== IMPDH2 (Inosine-5'-monophosphate dehydrogenase) in Sus scrofa ==

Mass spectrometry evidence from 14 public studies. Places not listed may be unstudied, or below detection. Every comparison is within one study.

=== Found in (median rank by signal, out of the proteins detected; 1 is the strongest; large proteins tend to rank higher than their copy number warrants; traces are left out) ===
• left ventricle: no. 620 of 5000 (1 study)
• right ventricle: no. 660 of 5000 (1 study)
• fermented sausage (Sus scrofa with Lactococcus lactis): no. 420 of 1900 (1 study)
• anterior pituitary cells: no. 790 of 6400 (1 study)
• left atrium: no. 750 of 5200 (1 study)
• right atrium: no. 760 of 5200 (1 study)
• peripheral blood mononuclear cells: no. 570 of 2800 (1 study)
• pancreas: no. 840 of 6000 (1 study)
• airway leukocytes: no. 710 of 2400 (1 study)
• lung: no. 730 of 2400 (1 study)
• longissimus dorsi muscle: no. 1100 of 5100 (1 study)
• skeletal muscle: no. 1100 of 3000 (1 study)
• cerebral cortex: no. 1600 of 4600 (1 study)
• jejunum (Sus scrofa domesticus with Porcine epidemic diarrhea virus): no. 850 of 1300 (1 study)
• lung upper lobe: no. 1400 of 2900 (1 study)
• lung lower lobe: no. 1400 of 3200 (1 study)
• granulosa cells: no. 1700 of 4300 (1 study)
• heart left ventricle: no. 1600 of 3500 (1 study)
• heart: no. 1500 of 2400 (1 study)
• caudate nucleus: no. 2500 of 5100 (1 study)